## Vaccinia virus OPG075 (Glutaredoxin-1) [P68692]

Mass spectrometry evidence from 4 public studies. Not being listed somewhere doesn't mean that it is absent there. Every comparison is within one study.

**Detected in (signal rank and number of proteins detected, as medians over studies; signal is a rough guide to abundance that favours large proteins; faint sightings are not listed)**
HFFF-TERT fibroblasts (Homo sapiens with Vaccinia virus); #1100 of 7200 (1 study)
THP-1 macrophages (Homo sapiens with Vaccinia virus); #4900 of 7200 (1 study)

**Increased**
vaccinia virus 6 h vs 18 h mock — human HFFF-TERT fibroblasts — 2.3-fold (n=3)
vaccinia virus 8 h vs 18 h mock — human HFFF-TERT fibroblasts — 8.8-fold (n=3)
vaccinia virus 12 h vs 18 h mock — human HFFF-TERT fibroblasts — 18-fold (n=3)
vaccinia virus 18 h vs 18 h mock — human HFFF-TERT fibroblasts — 33-fold (n=3); this study has 2 more such comparisons
vaccinia virus infection (18 h) vs mock — human HFFF-TERT fibroblasts, cell-surface glycoprotein enrichment — 17-fold (n=2)
MVA infection (4 h) vs mock-infected — human HFFF-TERT telomerase-immortalised foreskin fibroblasts — 4.4-fold (n=2)
MVA infection (8 h) vs mock-infected — human HFFF-TERT telomerase-immortalised foreskin fibroblasts — 14-fold (n=2)
MVA infection (12 h) vs mock-infected — human HFFF-TERT telomerase-immortalised foreskin fibroblasts — 26-fold (n=2)
MVA infection (18 h) vs mock-infected — human HFFF-TERT telomerase-immortalised foreskin fibroblasts — 32-fold (n=2)
MVA infection with cytosine arabinoside (18 h) vs mock-infected — human HFFF-TERT telomerase-immortalised foreskin fibroblasts — 7.8-fold (n=2)
vvDD-IL15 vaccinia virus infection vs mock — human PANC-1 pancreatic carcinoma cells — 11-fold (n=4)
vvDD-IL2 vaccinia virus infection vs mock — human PANC-1 pancreatic carcinoma cells — 8.6-fold (n=4)
MVA infection (4 h) vs mock-infected (4 h) — PMA-differentiated human THP-1 macrophages — 22-fold (n=2)
MVA infection (12 h) vs mock-infected (12 h) — PMA-differentiated human THP-1 macrophages — 230-fold (n=2)
MVA infection with cytosine arabinoside (12 h) vs mock-infected (12 h) — PMA-differentiated human THP-1 macrophages — 71-fold (n=2)
heat-inactivated MVA (12 h) vs mock-infected (12 h) — PMA-differentiated human THP-1 macrophages — 16-fold (n=2)

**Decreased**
MG132 (from 2 h after infection) vs no MG132, in vaccinia virus infection at 12 h — human HFFF-TERT fibroblasts — 4.9-fold (n=3)